Title: Macaca mulatta NDUFV3 (NADH:ubiquinone oxidoreductase subunit V3)

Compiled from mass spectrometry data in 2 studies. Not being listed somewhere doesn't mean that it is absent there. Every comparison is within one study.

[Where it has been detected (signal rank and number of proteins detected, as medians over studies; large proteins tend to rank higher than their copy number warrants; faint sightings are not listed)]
  skeletal muscle — no. 600 of 2000 (1 study)
  hippocampus — no. 1500 of 5800 (1 study)
  heart — no. 1100 of 3300 (1 study)
  kidney — no. 1700 of 5900 (1 study)
  frontal pole — no. 1800 of 6000 (1 study)
  supramarginal gyrus — no. 2000 of 6200 (1 study)
  adrenal gland — no. 2300 of 7100 (1 study)
  pituitary gland — no. 2300 of 7200 (1 study)
  thymus — no. 2300 of 6800 (1 study)
  liver — no. 2100 of 4900 (1 study)
  fallopian tube — no. 2400 of 6400 (1 study)
  hypothalamus — no. 2500 of 6100 (1 study)
  stomach — no. 2600 of 6600 (1 study)
  superior temporal gyrus — no. 2500 of 6000 (1 study)
  skin of back — no. 2500 of 5300 (1 study)
  ileocecum — no. 2600 of 5300 (1 study)
  spleen — no. 2900 of 6400 (1 study)
  pancreas — no. 2800 of 5300 (1 study)
  duodenum — no. 3000 of 5900 (1 study)
  thyroid gland — no. 2800 of 5000 (1 study)
  carotid artery — no. 2800 of 4500 (1 study)
  uterus — no. 3100 of 4800 (1 study)
  cecum — no. 3700 of 6500 (1 study)
  aortic arch — no. 3200 of 4800 (1 study)
  lung — no. 3700 of 6200 (1 study)

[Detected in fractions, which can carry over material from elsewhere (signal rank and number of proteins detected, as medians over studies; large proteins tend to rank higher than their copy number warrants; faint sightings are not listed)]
  prefrontal cortex, heat-stable fraction — no. 140 of 1200 (1 study)